# Small molecules identified in raw long-grain brown rice (Oryza sativa)

Raw long-grain brown rice was extracted with ethanol and analysed by reversed-phase liquid chromatography with tandem mass spectrometry in positive ion mode. Compounds were named by matching their fragmentation spectra to reference libraries, which captures only a small part of the grain's chemistry.

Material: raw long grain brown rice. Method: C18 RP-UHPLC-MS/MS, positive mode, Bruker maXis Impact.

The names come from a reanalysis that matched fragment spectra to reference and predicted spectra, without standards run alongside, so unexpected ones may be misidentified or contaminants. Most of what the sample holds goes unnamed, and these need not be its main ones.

Feruloylputrescine
Glycerophosphocholine
Phenylalanine
Tryptophan
Tyrosine

Feruloylputrescine is a hydroxycinnamic acid amide, a class of phenolic conjugates known from cereal grains including rice.